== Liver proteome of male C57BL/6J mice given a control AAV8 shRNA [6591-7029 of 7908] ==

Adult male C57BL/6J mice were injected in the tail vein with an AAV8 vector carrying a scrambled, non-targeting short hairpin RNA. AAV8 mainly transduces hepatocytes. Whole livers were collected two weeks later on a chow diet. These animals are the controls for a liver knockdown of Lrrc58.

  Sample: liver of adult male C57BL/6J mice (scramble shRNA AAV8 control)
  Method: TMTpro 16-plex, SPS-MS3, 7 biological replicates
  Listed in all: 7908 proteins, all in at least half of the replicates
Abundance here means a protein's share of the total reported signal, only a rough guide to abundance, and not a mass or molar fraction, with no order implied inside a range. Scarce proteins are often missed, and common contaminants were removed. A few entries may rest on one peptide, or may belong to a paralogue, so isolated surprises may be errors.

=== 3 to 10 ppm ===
gene_name	accession	protein
2310009B15Rik	D3Z1T2	RIKEN cDNA 2310009B15 gene
Aar2	Q9D2V5	Protein AAR2 homolog
Abca8a	Q8K442	ABC-type organic anion transporter ABCA8A
Accs	A2AIG8	1-aminocyclopropane-1-carboxylate synthase-like protein 1
Adam9	Q61072	Disintegrin and metalloproteinase domain-containing protein 9
Adat3	Q6PAT0	Probable inactive tRNA-specific adenosine deaminase-like protein 3
Adgrl4	Q923X1	Adhesion G protein-coupled receptor L4
Agap3	Q8VHH5	Arf-GAP with GTPase, ANK repeat and PH domain-containing protein 3
Agpat1	O35083	1-acyl-sn-glycerol-3-phosphate acyltransferase alpha
Agpat4	Q8K4X7	1-acyl-sn-glycerol-3-phosphate acyltransferase delta
Ak6	Q8VCP8	Adenylate kinase isoenzyme 6
Alg14	Q9D081	UDP-N-acetylglucosamine transferase subunit ALG14
Alkbh6	Q8K2U2	Probable RNA/DNA demethylase ALKBH6
Amotl2	Q8K371	Angiomotin-like protein 2
Ankrd49	Q8VE42	Ankyrin repeat domain-containing protein 49
Ankrd50	F7BE84	Ankyrin repeat domain 50
Antkmt	Q501J2	Adenine nucleotide translocase lysine N-methyltransferase
Apol9a	Q8VDU3	Apol9a protein
Appbp2	Q9DAX9	Amyloid protein-binding protein 2
Arhgap6	O54834	Rho GTPase-activating protein 6
Arhgef15	Q5FWH6	Rho guanine nucleotide exchange factor 15
Arhgef37	A1IGU4	Rho guanine nucleotide exchange factor 37
Ark2n	Q8BH50	Protein ARK2N
Arl14ep	Q8BIX3	ARL14 effector protein
Arl15	Q8BGR6	ADP-ribosylation factor-like protein 15
Aspn	Q99MQ4	Asporin
Atf6	F6VAN0	Cyclic AMP-dependent transcription factor ATF-6 alpha
Atg4a	Q8C9S8	Cysteine protease ATG4A
Atp1a2	Q6PIE5	Sodium/potassium-transporting ATPase subunit alpha-2
Atp5mk	Q78IK2	ATP synthase F(0) complex subunit k, mitochondrial
Atp5pf	P97450	ATP synthase peripheral stalk subunit F6, mitochondrial
Atp6ap1	Q9R1Q9	V-type proton ATPase subunit S1
Atrnl1	Q6A051	Attractin-like protein 1
Atxn1	P54254	Ataxin-1
Aurkb	O70126	Aurora kinase B
Bag4	Q8CI61	BAG family molecular chaperone regulator 4
Baz1a	O88379	Bromodomain adjacent to zinc finger domain protein 1A
Bcat2	O35855	Branched-chain-amino-acid aminotransferase, mitochondrial
Bcl9l	Q67FY2	B-cell CLL/lymphoma 9-like protein
Bloc1s3	Q5U5M8	Biogenesis of lysosome-related organelles complex 1 subunit 3
Bmi1	P25916	Polycomb complex protein BMI-1
Bpifa3	Q9D9J8	BPI fold-containing family A member 3
Bpnt2	Q80V26	Golgi-resident adenosine 3',5'-bisphosphate 3'-phosphatase
Brd7	O88665	Bromodomain-containing protein 7
Brd9	Q3UQU0	Bromodomain-containing protein 9
Bri3bp	Q8BXV2	BRI3-binding protein
Btk	P35991	Tyrosine-protein kinase BTK
Ca5b	Q9QZA0	Carbonic anhydrase 5B, mitochondrial
Cacfd1	Q8BG21	Calcium channel flower homolog
Cadm3	Q99N28	Cell adhesion molecule 3
Calhm6	Q8C9E8	Calcium homeostasis modulator protein 6
Ccdc137	Q8R0K4	Coiled-coil domain-containing protein 137
Ccdc141	E9Q8Q6	Coiled-coil domain-containing protein 141
Ccdc154	Q6RUT8	Coiled-coil domain-containing protein 154
Ccdc167	Q9D162	Coiled-coil domain-containing protein 167
Ccdc187	Q8C5V8	Coiled-coil domain-containing protein 187
Ccnd1	P25322	G1/S-specific cyclin-D1
Ccndbp1	Q3TVC7	Cyclin-D1-binding protein 1
Cd14	P10810	Monocyte differentiation antigen CD14
Cd180	Q62192	CD180 antigen
Cd99l2	Q8BIF0	CD99 antigen-like protein 2
Cdc42ep2	Q8JZX9	Cdc42 effector protein 2
Cdk5rap2	Q8K389	CDK5 regulatory subunit-associated protein 2
Cdk8	Q8R3L8	Cyclin-dependent kinase 8
Cdkn2aipnl	Q9D211	CDKN2AIP N-terminal-like protein
Cel	Q64285	Bile salt-activated lipase
Cela2a	P05208	Chymotrypsin-like elastase family member 2A
Cela3b	Q9CQ52	Chymotrypsin-like elastase family member 3B
Cep350	E9Q309	Centrosome-associated protein 350
Cers5	Q9D6K9	Ceramide synthase 5
Cetn3	O35648	Centrin-3
Chchd1	Q9CQA6	Small ribosomal subunit protein mS37
Chek2	Q9Z265	Serine/threonine-protein kinase Chk2
Chlsn	Q9CXL3	Cholesin
Chn2	Q3V2R3	Chimaerin
Chpf2	Q3UU43	Hexosyltransferase
Ciao2a	Q9DCL2	Cytosolic iron-sulfur assembly component 2A
Cldn12	Q9ET43	Claudin-12
Cldn2	O88552	Claudin-2
Clec14a	Q8VCP9	C-type lectin domain family 14 member A
Clec1b	Q9JL99	C-type lectin domain family 1 member B
Cnih4	Q9CX13	Protein cornichon homolog 4
Cnksr3	Q8BMA3	Connector enhancer of kinase suppressor of ras 3
Cnnm4	Q69ZF7	Metal transporter CNNM4
Cnpy4	Q8BQ47	Protein canopy homolog 4
Col15a1	O35206	Collagen alpha-1(XV) chain
Coro2a	Q8C0P5	Coronin-2A
Cox18	Q8VC74	Cytochrome c oxidase assembly protein COX18, mitochondrial
Cox20	Q9D7J4	Cytochrome c oxidase assembly protein COX20, mitochondrial
Cpa1	Q7TPZ8	Carboxypeptidase A1
Ctdsp1	P58466	Carboxy-terminal domain RNA polymerase II polypeptide A small phosphatase 1
Cyba	Q61462	Cytochrome b-245 light chain
Dcun1d2	Q8BZJ7	DCN1-like protein 2
Ddx55	Q6ZPL9	ATP-dependent RNA helicase DDX55
Dedd	Q9Z1L3	Death effector domain-containing protein
Derl3	Q9D8K3	Derlin-3
Dhps	Q3TXU5	Deoxyhypusine synthase
Dhx33	Q80VY9	ATP-dependent RNA helicase DHX33
Dhx34	Q9DBV3	Probable ATP-dependent RNA helicase DHX34
Dhx40	Q6PE54	Probable ATP-dependent RNA helicase DHX40
Dipk1a	Q9D6I7	Divergent protein kinase domain 1A
Dixdc1	Q80Y83	Dixin
Dnaaf9	Q7TT23	Dynein axonemal assembly factor 9
Dnajc17	Q91WT4	DnaJ homolog subfamily C member 17
Dock10	Q8BZN6	Dedicator of cytokinesis protein 10
Dpcd	Q8BPA8	Protein DPCD
Dr1	Q91WV0	Protein Dr1
Dusp19	Q8K4T5	Dual specificity protein phosphatase 19
Dusp22	Q99N11	Dual specificity protein phosphatase 22
Dynlt3	P56387	Dynein light chain Tctex-type 3
Eaf1	Q9D4C5	ELL-associated factor 1
Eef2kmt	Q3UZW7	Protein-lysine N-methyltransferase EEF2KMT
Efemp1	Q8BPB5	EGF-containing fibulin-like extracellular matrix protein 1
Eif2ak4	Q9QZ05	eIF-2-alpha kinase GCN2
Eif4e3	Q9DBB5	Eukaryotic translation initiation factor 4E type 3
Enah	Q03173	Protein enabled homolog
Epm2a	Q9WUA5	Laforin
Erf	P70459	ETS domain-containing transcription factor ERF
Evpl	Q9D952	Envoplakin
Exosc8	Q9D753	Exosome complex component RRP43
Exph5	Q0VAV2	Exophilin-5
Ext1	P97464	Exostosin-1
F8	Q06194	Coagulation factor VIII
Fabp3	P11404	Fatty acid-binding protein, heart
Fam135a	Q6NS59	Protein FAM135A
Fam20a	Q8CID3	Pseudokinase FAM20A
Fbh1	Q8K2I9	F-box DNA helicase 1
Fbxl15	Q91W61	F-box/LRR-repeat protein 15
Fgfr4	Q03142	Fibroblast growth factor receptor 4
Fitm2	P59266	Acyl-coenzyme A diphosphatase FITM2
Fkbp1a	P26883	Peptidyl-prolyl cis-trans isomerase FKBP1A
Fkbpl	O35450	FK506-binding protein-like
Fnip1	Q68FD7	Folliculin-interacting protein 1
Foxa2	P35583	Hepatocyte nuclear factor 3-beta
Foxn3	Q499D0	Forkhead box protein N3
Foxp1	H3BLF2	Forkhead box protein P1
Ftsj1	Q8CBC7	tRNA (cytidine(32)/guanosine(34)-2'-O)-methyltransferase
Fuca2	Q99KR8	Plasma alpha-L-fucosidase
Gas6	Q61592	Growth arrest-specific protein 6
Gatc	Q8CBY0	Glutamyl-tRNA(Gln) amidotransferase subunit C, mitochondrial
Gcnt2	Q6T5E4	Glucosaminyl (N-acetyl) transferase 2, I-branching enzyme
Gfap	P03995	Glial fibrillary acidic protein
Gimap9	G3X987	GTPase IMAP family member 9
Gkap1	Q9JMB0	G kinase-anchoring protein 1
Glt8d1	Q6NSU3	Glycosyltransferase 8 domain-containing protein 1
Gm14295	A2BG91	Novel KRAB box and zinc finger, C2H2 type domain containing protein
Gm45861	A0A1B0GRY3	Predicted gene 45861
Gm5431	Q5NCB3	Predicted gene 5431
Gnao1	P18872	Guanine nucleotide-binding protein G(o) subunit alpha
Gng10	Q9CXP8	Guanine nucleotide-binding protein G(I)/G(S)/G(O) subunit gamma-10
Gng2	P63213	Guanine nucleotide-binding protein G(I)/G(S)/G(O) subunit gamma-2
Gnpda2	Q9CRC9	Glucosamine-6-phosphate deaminase 2
GOLGA7B	Q9D428	Golgin subfamily A member 7B
Golt1a	Q9DCQ3	Vesicle transport protein GOT1A
Gp5	O08742	Platelet glycoprotein V
Gpihbp1	Q9D1N2	Glycosylphosphatidylinositol-anchored high density lipoprotein-binding protein 1
Gpn1	Q8VCE2	GPN-loop GTPase 1
Gpn2	Q8VEJ1	GPN-loop GTPase 2
Gpr108	Q91WD0	Protein GPR108
Gpsm2	Q8VDU0	G-protein-signaling modulator 2
Gramd1c	Q8CI52	Protein Aster-C
Gtf2h4	O70422	General transcription factor IIH subunit 4
Gtf2ird1	Q9JI57	General transcription factor II-I repeat domain-containing protein 1
Gtpbp2	Q3UJK4	GTP-binding protein 2
Gtpbp3	Q923K4	5-taurinomethyluridine-[tRNA] synthase subunit GTPB3, mitochondrial
Gtpbp6	Q3U6U5	Putative GTP-binding protein 6
Gucy1a2	F8VQK3	Guanylate cyclase 1, soluble, alpha 2
H2-Aa	P14434	H-2 class II histocompatibility antigen, A-B alpha chain
Haus3	Q8QZX2	HAUS augmin-like complex subunit 3
Haus7	Q8BKT8	HAUS augmin-like complex subunit 7
Hbp1	Q8R316	HMG box-containing protein 1
Hhex	P43120	Hematopoietically-expressed homeobox protein Hhex
Hmg20a	Q9DC33	High mobility group protein 20A
Hnf1a	P22361	Hepatocyte nuclear factor 1-alpha
Hspb6	Q5EBG6	Heat shock protein beta-6
Ift27	Q9D0P8	Intraflagellar transport protein 27 homolog
Igfbp5	Q07079	Insulin-like growth factor-binding protein 5
Igkv6-13	A0A075B5N7	Immunoglobulin kappa variable 6-13
Igkv6-32	A0A140T8N9	Immunoglobulin kappa variable 6-32
Il4i1	O09046	L-amino-acid oxidase
Impdh1	P50096	Inosine-5'-monophosphate dehydrogenase 1
Ing3	Q8VEK6	Inhibitor of growth protein 3
Ino80	Q6ZPV2	Chromatin-remodeling ATPase INO80
Irf7	P70434	Interferon regulatory factor 7
Itga7	Q61738	Integrin alpha-7
Itpkb	B2RXC2	Kinase
Jchain	P01592	Immunoglobulin J chain
Jmjd6	Q9ERI5	Bifunctional arginine demethylase and lysyl-hydroxylase JMJD6
Jmjd7	P0C872	Bifunctional peptidase and (3S)-lysyl hydroxylase Jmjd7
Josd2	Q9CR30	Josephin-2
Jpt1	P97825	Jupiter microtubule associated homolog 1
Kctd12b	Q8C7J6	Potassium channel tetramerisation domain-containing 12b
Kctd20	Q8CDD8	BTB/POZ domain-containing protein KCTD20
Kdm5c	P41230	Lysine-specific demethylase 5C
Kifc3	O35231	Kinesin-like protein KIFC3
Klf13	Q9JJZ6	Krueppel-like factor 13
Krit1	Q6S5J6	Krev interaction trapped protein 1
Lamtor5	Q9D1L9	Ragulator complex protein LAMTOR5
Lig1	P37913	DNA ligase 1
Lin52	Q8CD94	Protein lin-52 homolog
Lin54	Q571G4	Protein lin-54 homolog
Lin9	Q8C735	Protein lin-9 homolog
Lipc	P27656	Hepatic triacylglycerol lipase
Lpl	P11152	Lipoprotein lipase
Lrrc20	Q8CI70	Leucine-rich repeat-containing protein 20
Lrrc42	Q8R2U7	Leucine-rich repeat-containing protein 42
Lsamp	Q8BLK3	Limbic system-associated membrane protein
Lsp1	P19973	Lymphocyte-specific protein 1
Ly6g2	A0A087WQT1	Lymphocyte antigen 6 complex, locus G2
Lyrm1	Q9CQB7	LYR motif-containing protein 1
Lysmd1	Q9D0E3	LysM and putative peptidoglycan-binding domain-containing protein 1
Lztr1	Q9CQ33	Leucine-zipper-like transcriptional regulator 1
Map3k3	Q61084	Mitogen-activated protein kinase kinase kinase 3
Mapkapk3	Q3UMW7	MAP kinase-activated protein kinase 3
Maskbp3	F6RUI8	Multiple ankyrin repeats single KH domain-binding protein 3
Mau2	Q9D2X5	MAU2 chromatid cohesion factor homolog
Mb	P04247	Myoglobin
Mb21d2	D3Z742	Protein MB21D2
Mcoln1	Q99J21	Mucolipin-1
Med22	Q62276	Mediator of RNA polymerase II transcription subunit 22
Med30	Q9CQI9	Mediator of RNA polymerase II transcription subunit 30
Med8	Q9D7W5	Mediator of RNA polymerase II transcription subunit 8
Mettl14	Q3UIK4	N(6)-adenosine-methyltransferase non-catalytic subunit METTL14
Mgrn1	Q9D074	E3 ubiquitin-protein ligase MGRN1
Mid1	O70583	E3 ubiquitin-protein ligase Midline-1
Mid1ip1	Q9CQ20	Mid1-interacting protein 1
Mideas	E9Q2I4	ELM2 and Myb/SANT-like domain-containing 1
Mif4gd	Q3UBZ5	MIF4G domain-containing protein
Mitd1	Q8VDV8	MIT domain-containing protein 1
Mmadhc	Q99LS1	Cobalamin trafficking protein CblD
Mob3a	Q8BSU7	MOB kinase activator 3A
Mpv17l2	Q8VIK2	Mpv17-like protein 2
Mpzl2	O70255	Myelin protein zero-like protein 2
Mrc2	Q64449	C-type mannose receptor 2
Mtnd4l	P03903	NADH-ubiquinone oxidoreductase chain 4L
Mtrf1	Q8K126	Peptide chain release factor 1, mitochondrial
Mtrf1l	Q8BJU9	Peptide chain release factor 1-like, mitochondrial
Mustn1	Q99JI1	Musculoskeletal embryonic nuclear protein 1
Myadm	O35682	Myeloid-associated differentiation marker
Nagpa	Q8BJ48	N-acetylglucosamine-1-phosphodiester alpha-N-acetylglucosaminidase
Nbeal1	E9PYP2	Neurobeachin-like 1
Nbn	Q9R207	Nibrin
Ncoa1	P70365	Nuclear receptor coactivator 1
Ncoa3	O09000	Nuclear receptor coactivator 3
Ngdn	Q9DB96	Neuroguidin
Nle1	Q8VEJ4	Notchless protein homolog 1
Nnt	Q61941	NAD(P) transhydrogenase, mitochondrial
Nom1	Q3UFM5	Nucleolar MIF4G domain-containing protein 1
Nphp3	Q7TNH6	Nephrocystin-3
Nprl3	Q8VIJ8	GATOR1 complex protein NPRL3
Nr2c1	Q505F1	Nuclear receptor subfamily 2 group C member 1
Nr2f6	P43136	Nuclear receptor subfamily 2 group F member 6
Nr5a2	P45448	Nuclear receptor subfamily 5 group A member 2
Nrxn1	Q9CS84	Neurexin-1
Nsun4	Q9CZ57	5-cytosine rRNA methyltransferase NSUN4
Nt5m	Q8VCE6	5'(3')-deoxyribonucleotidase, mitochondrial
Ntaq1	Q80WB5	Protein N-terminal glutamine amidohydrolase
Nudt15	Q8BG93	Nucleotide triphosphate diphosphatase NUDT15
Ocrl	Q6NVF0	Inositol polyphosphate 5-phosphatase OCRL
Onecut2	Q6XBJ3	One cut domain family member 2
Ormdl2	Q9CQZ0	ORM1-like protein 2
Otud7b	B2RUR8	OTU domain-containing protein 7B
Oxld1	Q9CR10	Oxidoreductase-like domain-containing protein 1
P01631	P01631	Ig kappa chain V-II region 26-10
P01660	P01660	Ig kappa chain V-III region PC 3741/TEPC 111
P01741	P01741	Ig heavy chain V region
P01802	P01802	Ig heavy chain V-III region W3082
P2rx7	Q9Z1M0	P2X purinoceptor 7
Paip2	Q9D6V8	Polyadenylate-binding protein-interacting protein 2
Paox	Q8C0L6	Peroxisomal N(1)-acetyl-spermine/spermidine oxidase
Pcif1	P59114	mRNA (2'-O-methyladenosine-N(6)-)-methyltransferase
Pcmtd2	Q8BHD8	Protein-L-isoaspartate O-methyltransferase domain-containing protein 2
Pdlim3	O70209	PDZ and LIM domain protein 3
Pdzd11	Q9CZG9	PDZ domain-containing protein 11
Peli3	Q8BXR6	E3 ubiquitin-protein ligase pellino homolog 3
Pgbd5	D3YZI9	PiggyBac transposable element-derived protein 5
Phf14	Q9D4H9	PHD finger protein 14
Pip4p1	Q3TWL2	Type 1 phosphatidylinositol 4,5-bisphosphate 4-phosphatase
Pitpnm1	O35954	Membrane-associated phosphatidylinositol transfer protein 1
Pitpnm2	Q6ZPQ6	Membrane-associated phosphatidylinositol transfer protein 2
Pja1	O55176	E3 ubiquitin-protein ligase Praja-1
Pja2	Q80U04	E3 ubiquitin-protein ligase Praja-2
Pkp3	Q9QY23	Plakophilin-3
Pld1	Q9Z280	Phospholipase D1
Plek	Q9JHK5	Pleckstrin
Plekhb2	Q9QZC7	Pleckstrin homology domain-containing family B member 2
Plekhm1	Q7TSI1	Pleckstrin homology domain-containing family M member 1
Pllp	Q9DCU2	Plasmolipin
Plscr3	Q9JIZ9	Phospholipid scramblase 3
Pms1	Q8K119	PMS1 homolog 1, mismatch repair system component
Pold4	Q9CWP8	DNA polymerase delta subunit 4
Poll	Q9QXE2	DNA polymerase lambda
Polr1c	P52432	DNA-directed RNA polymerases I and III subunit RPAC1
Polr1d	P97304	DNA-directed RNA polymerases I and III subunit RPAC2
Polr2i	P60898	DNA-directed RNA polymerase II subunit RPB9
Polr2m	A0A3B2WBC6	DNA-directed RNA polymerase II subunit GRINL1A
Pphln1	Q8K2H1	Periphilin-1
Ppic	P30412	Peptidyl-prolyl cis-trans isomerase C
Ppp1r18	Q8BQ30	Phostensin
Prkce	P16054	Protein kinase C epsilon type
Prph	G3X981	Peripherin
Prr12	E9PYL2	Proline-rich protein 12
Psen1	P49769	Presenilin-1
Ptp4a2	O70274	Protein tyrosine phosphatase type IVA 2
Pus7l	Q8CE46	Pseudouridylate synthase PUS7L
Pxdn	Q3UQ28	Peroxidasin homolog
Q0VG49	Q0VG49	Uncharacterized protein C15orf61 homolog
Q9D7E4	Q9D7E4	UPF0449 protein C19orf25 homolog
Q9D8L0	Q9D8L0	Uncharacterized protein C11orf52 homolog
Rad54l2	Q99NG0	Helicase ARIP4
Ranbp17	Q99NF8	Ran-binding protein 17
Rasgrp2	Q9QUG9	RAS guanyl-releasing protein 2
Rassf2	Q8BMS9	Ras association domain-containing protein 2
Rassf7	Q9DD19	Ras association domain-containing protein 7
Rbfa	Q6P3B9	Putative ribosome-binding factor A, mitochondrial
Rbis	Q0VG62	Ribosomal biogenesis factor
Rbm3	O89086	RNA-binding protein 3
Rbmx2	Q8R0F5	RNA-binding motif protein, X-linked 2
Rcl1	Q9JJT0	RNA 3'-terminal phosphate cyclase-like protein
Recql	Q9Z129	ATP-dependent DNA helicase Q1
Rft1	Q8C3B8	Man(5)GlcNAc(2)-PP-dolichol translocation protein RFT1
Rhbdd3	Q8BP97	Rhomboid domain-containing protein 3
Rhbdf2	Q80WQ6	Inactive rhomboid protein 2
Rlig1	Q8BHN7	RNA ligase 1
Rnd3	P61588	Rho-related GTP-binding protein RhoE
Rnf113a1	Q8R3P8	Ring finger protein 113A1
Rnf170	Q8CBG9	E3 ubiquitin-protein ligase RNF170
Rnf216	P58283	E3 ubiquitin-protein ligase RNF216
Rnf220	Q6PDX6	E3 ubiquitin-protein ligase Rnf220
Rps6ka4	Q9Z2B9	Ribosomal protein S6 kinase alpha-4
Rps6ka5	Q8C050	Ribosomal protein S6 kinase alpha-5
Rrp36	A0A3B2WB30	Ribosomal RNA-processing protein 36 homolog
Rsrp1	Q3UC65	Arginine/serine-rich protein 1
Rybp	Q8CCI5	RING1 and YY1-binding protein
Samd4b	Q80XS6	Protein Smaug homolog 2
Scarf1	Q5ND28	Scavenger receptor class F member 1
Sclt1	G5E861	Sodium channel and clathrin linker 1
Sec22a	Q8BH47	Vesicle-trafficking protein SEC22a
Sema4b	Q62179	Semaphorin-4B
Sema4c	Q64151	Semaphorin-4C
Senp1	P59110	Sentrin-specific protease 1
Senp6	Q6P7W0	Sentrin-specific protease 6
Senp7	Q8BUH8	Sentrin-specific protease 7
Septin5	Q9Z2Q6	Septin-5
Setd6	Q9CWY3	N-lysine methyltransferase SETD6
Sft2d3	Q9CSV6	Vesicle transport protein SFT2C
Sh3bp1	P55194	SH3 domain-binding protein 1
Sh3pxd2a	O89032	SH3 and PX domain-containing protein 2A
Shroom3	Q9QXN0	Protein Shroom3
Sike1	Q9CPR7	Suppressor of IKBKE 1
Sirt1	Q923E4	NAD-dependent protein deacetylase sirtuin-1
Slc19a2	Q9EQN9	Thiamine transporter 1
Slc22a4	Q9Z306	Solute carrier family 22 member 4
Slc22a5	Q9Z0E8	Organic cation/carnitine transporter 2
Slc25a35	Q5SWT3	Solute carrier family 25 member 35
Slc35a1	Q61420	CMP-sialic acid transporter
Slc35b1	P97858	Solute carrier family 35 member B1
Slc35f6	Q8VE96	Solute carrier family 35 member F6
Slc39a11	Q8BWY7	Zinc transporter ZIP11
Slc46a1	Q6PEM8	Proton-coupled folate transporter
Slc6a9	P28571	Sodium- and chloride-dependent glycine transporter 1
Slc7a6os	Q7TPE5	Probable RNA polymerase II nuclear localization protein SLC7A6OS
Slc9a8	Q8R4D1	Sodium/hydrogen exchanger 8
Slu7	Q8BHJ9	Pre-mRNA-splicing factor SLU7
Slx9	P58468	Ribosome biogenesis protein SLX9 homolog
Smim7	Q5RKS2	Small integral membrane protein 7
Sms	P97355	Spermine synthase
Snx10	Q9CWT3	Sorting nexin-10
Spata13	E9Q3I3	Spermatogenesis-associated protein 13
Srebf1	Q9WTN3	Sterol regulatory element-binding protein 1
Stx16	Q8BVI5	Syntaxin-16
Stx3	Q64704	Syntaxin-3
Sumo2	P61957	Small ubiquitin-related modifier 2
Swi5	Q8K3D3	DNA repair protein SWI5 homolog
Sytl4	Q9R0Q1	Synaptotagmin-like protein 4
Szt2	A2A9C3	KICSTOR complex protein SZT2
Tada2b	D3Z4Z0	Transcriptional adapter
Taf4	E9QAP7	TATA-box-binding protein-associated factor 4
Taf7	Q9R1C0	Transcription initiation factor TFIID subunit 7
Tbc1d32	Q3URV1	Protein broad-minded
Tbc1d4	Q8BYJ6	TBC1 domain family member 4
Tbpl2	Q6SJ95	TATA box-binding protein-like 2
Tdg	P56581	G/T mismatch-specific thymine DNA glycosylase
Tdp2	Q9JJX7	Tyrosyl-DNA phosphodiesterase 2
Tecpr2	Q3UH45	Tectonin beta-propeller repeat-containing 2
Tenm3	Q9WTS6	Teneurin-3
Tgfbr3	O88393	Transforming growth factor beta receptor type 3
Thg1l	Q9CY52	Probable tRNA(His) guanylyltransferase
Tm7sf3	Q9CRG1	Transmembrane 7 superfamily member 3
Tmem101	Q91VP7	Transmembrane protein 101
Tmem120b	Q3TA38	Transmembrane protein 120B
Tmem141	A2AJB2	Transmembrane protein 141
Tmem160	Q9D938	Transmembrane protein 160
Tmem165	P52875	Putative divalent cation/proton antiporter TMEM165
Tmem59	Q9QY73	Transmembrane protein 59
Tmem94	Q7TSH8	Transmembrane protein 94
Traf6	P70196	TNF receptor-associated factor 6
Traf7	Q922B6	E3 ubiquitin-protein ligase TRAF7
Trex1	Q91XB0	Three-prime repair exonuclease 1
Trim41	Q5NCC3	E3 ubiquitin-protein ligase TRIM41
Trpm6	Q8CIR4	Transient receptor potential cation channel subfamily M member 6
Tsc22d4	Q9EQN3	TSC22 domain family protein 4
Tsen2	Q6P7W5	tRNA-splicing endonuclease subunit Sen2
Ttc19	Q8CC21	Tetratricopeptide repeat protein 19, mitochondrial
Tusc3	Q8BTV1	Dolichyl-diphosphooligosaccharide--protein glycosyltransferase subunit TUSC3
Ubiad1	Q9DC60	UbiA prenyltransferase domain-containing protein 1
Ubr7	Q8BU04	Putative E3 ubiquitin-protein ligase UBR7
Ubtd1	Q91WB7	Ubiquitin domain-containing protein 1
Ugcg	O88693	Ceramide glucosyltransferase
Ulk3	Q3U3Q1	Serine/threonine-protein kinase ULK3
Umad1	E0CYZ5	UMAP1-MVP12-associated (UMA) domain-containing 1
Upp1	P52624	Uridine phosphorylase 1
Uqcc3	Q8K2T4	Ubiquinol-cytochrome-c reductase complex assembly factor 3
Uqcc4	Q6RUT7	Ubiquinol-cytochrome c reductase complex assembly factor 4
Uqcc5	Q8C1Q6	Ubiquinol-cytochrome c reductase complex assembly factor 5
Usp12	Q9D9M2	Ubiquitin carboxyl-terminal hydrolase 12
Usp36	B1AQJ2	Ubiquitin carboxyl-terminal hydrolase 36
Utp23	Q9CX11	rRNA-processing protein UTP23 homolog
Vma21	Q78T54	Vacuolar ATPase assembly integral membrane protein Vma21
Vti1a	O89116	Vesicle transport through interaction with t-SNAREs homolog 1A
Wac	Q924H7	WW domain-containing adapter protein with coiled-coil
Wasf1	Q8R5H6	Actin-binding protein WASF1
Wdfy4	E9Q2M9	WD repeat- and FYVE domain-containing protein 4
Wdr24	Q8CFJ9	GATOR2 complex protein WDR24
Wdr4	Q9EP82	tRNA (guanine-N(7)-)-methyltransferase non-catalytic subunit WDR4
Wdr74	Q8VCG3	WD repeat-containing protein 74
Wipf1	Q8K1I7	WAS/WASL-interacting protein family member 1
Xk	Q9QXY7	Endoplasmic reticulum membrane adapter protein XK
Xylt2	Q9EPL0	Xylosyltransferase 2
Ybey	Q8CAV0	Endoribonuclease YbeY
Zcchc2	Q69ZB8	Zinc finger CCHC domain-containing protein 2
Zfp444	Q3TDV8	Zinc finger protein 444
Zfp644	E9QA22	Zinc finger protein 644
Zfpm1	O35615	Zinc finger protein ZFPM1
Zfx	P17012	Zinc finger X-chromosomal protein
Zgpat	Q8VDM1	Zinc finger CCCH-type with G patch domain-containing protein
Zmym2	Q9CU65	Zinc finger MYM-type protein 2
Znf277	E9Q6D6	Zinc finger protein 277
Zscan26	Q5RJ54	Zinc finger and SCAN domain-containing protein 26